# Vitis vinifera VIT_04s0023g03620, 26S proteasome non-ATPase regulatory subunit 4 homolog [D7SNX7]

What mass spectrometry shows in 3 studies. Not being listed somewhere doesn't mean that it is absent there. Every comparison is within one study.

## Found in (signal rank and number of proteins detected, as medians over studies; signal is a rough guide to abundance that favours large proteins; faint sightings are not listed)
- berry mesocarp; rank 420 of 1400 (1 study)
- berry skin (Vitis vinifera with Vitis labrusca); rank 360 of 820 (1 study)
- berry skin; rank 460 of 1000 (1 study)
- berry skin (Vitis vinifera with Vitis berlandieri with Vitis riparia); rank 510 of 1000 (1 study)
- leaf petiole (Vitis vinifera with Grapevine red blotch virus); rank 1000 of 4000 (1 study)
- leaf petiole; rank 1000 of 3900 (1 study)
- leaf (Vitis vinifera with Grapevine red blotch virus); rank 1300 of 3000 (1 study)
- leaf; rank 1400 of 2900 (1 study)
- young leaf (Vitis vinifera with Grapevine red blotch virus); rank 1300 of 2400 (1 study)
- young leaf; rank 1400 of 2400 (1 study)

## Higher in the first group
- veraison vs pre-veraison, in berry mesocarp of Niagara Rosada grapevine: 2.1x (n=3)
- post-veraison vs pre-veraison, in berry mesocarp of Niagara Rosada grapevine: 1.9x (n=3)